**SPP – Stromal processing peptidase, chloroplastic, Arabidopsis thaliana**

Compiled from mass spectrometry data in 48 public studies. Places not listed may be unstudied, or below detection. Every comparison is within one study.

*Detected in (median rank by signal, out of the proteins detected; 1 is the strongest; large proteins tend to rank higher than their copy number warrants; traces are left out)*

- rosette: #840 of 3100 (4 studies, 520 to 2000)
- seedling: #990 of 4300 (15 studies, middle half 760 to 1500)
- cultured cells: #1100 of 5100 (2 studies, 870 to 1400)
- root: #1600 of 7100 (4 studies, 890 to 1700)
- shoot: #1300 of 4400 (5 studies, 1100 to 2300)
- whole plant: #1300 of 4600 (5 studies, 1000 to 3600)
- dry seed: #1100 of 2800 (1 study)
- leaf: #1300 of 3000 (9 studies, middle half 830 to 1800)
- leaf epidermis (Arabidopsis thaliana with Fusarium graminearum): #1700 of 3600 (1 study)
- seedling (Arabidopsis thaliana with Actinacidiphila bryophytorum): #1400 of 2400 (1 study)
- seedling (Arabidopsis thaliana with Actinacidiphila cocklensis): #1400 of 2400 (1 study)
- leaf epidermis: #2200 of 3700 (1 study)
- seed: #3800 of 7800 (1 study)
- cell suspension culture: #3200 of 4800 (1 study)

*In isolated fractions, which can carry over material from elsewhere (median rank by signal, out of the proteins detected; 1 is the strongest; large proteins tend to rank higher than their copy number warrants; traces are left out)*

- chloroplasts: #530 of 3700 (1 study)

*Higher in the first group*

- pNHP1 line vs wild type [leaves of 28-day-old Arabidopsis thaliana plants]: quantified only in pNHP1 (n=3)
- pNHP2 line vs wild type [leaves of 28-day-old Arabidopsis thaliana plants]: quantified only in pNHP2 (n=3)
- clpc1 mutant vs wild type [seedlings of Arabidopsis thaliana Col-0]: 1.9× (n=3)
- gun1-101 clpc1 double mutant (20 days) vs wild type (11 days) [seedlings of Arabidopsis thaliana Col-0]: 1.8× (n=3)
- 24 h white light vs 0 h (etiolated) [whole seedlings of Arabidopsis thaliana Col-0 grown 3 days in the dark]: 4.4× (n=3)
- 48 h white light vs 0 h (etiolated) [whole seedlings of Arabidopsis thaliana Col-0 grown 3 days in the dark]: 7.8× (n=3)
- 72 h white light vs 0 h (etiolated) [whole seedlings of Arabidopsis thaliana Col-0 grown 3 days in the dark]: 8.9× (n=3)
- 96 h white light vs 0 h (etiolated) [whole seedlings of Arabidopsis thaliana Col-0 grown 3 days in the dark]: 11× (n=3)
- bpg2-2 mutant vs wild type [3-day-old Arabidopsis thaliana seedlings]: 1.6× (n=3)
- heterozygous uS10c deletion vs wild type [3-day-old Arabidopsis thaliana seedlings]: 1.8× (n=3)
- light-grown vs dark-grown [Arabidopsis thaliana cell suspension cultures]: 1.7× (n=4)

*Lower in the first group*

- lincomycin vs untreated, in Col-0 [6-day-old Arabidopsis thaliana Col-0 seedlings]: 1.7× (n=3)
- carbon starvation vs control with carbon [Arabidopsis thaliana Col-0 plants]: 4.8× (n=4)
- nitrogen starvation vs control with nitrogen [Arabidopsis thaliana Col-0 plants]: 3.1× (n=4)
- carbon starvation vs control with carbon, in atg5 knockout [Arabidopsis thaliana plants]: 4.2× (n=4)
- nitrogen starvation vs control with nitrogen, in atg5 knockout [Arabidopsis thaliana plants]: 3.1× (n=4); this study has 3 more such comparisons

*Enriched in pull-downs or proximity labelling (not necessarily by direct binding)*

- IMTACT affinity-purified vs crude mitochondrial fraction, flower buds [mitochondria from flower buds of Arabidopsis thaliana expressing the IMTACT construct]: quantified only in IMTACT bud (n=4)

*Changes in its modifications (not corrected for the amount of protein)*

- K340 ubiquitination (K-ε-GG) (O81062): dexamethasone (10 µM, 6 h, VND7 induction) vs mock, in VND7-VP16-GR line [10-day-old Arabidopsis thaliana seedlings]: 1.5× higher (n=4)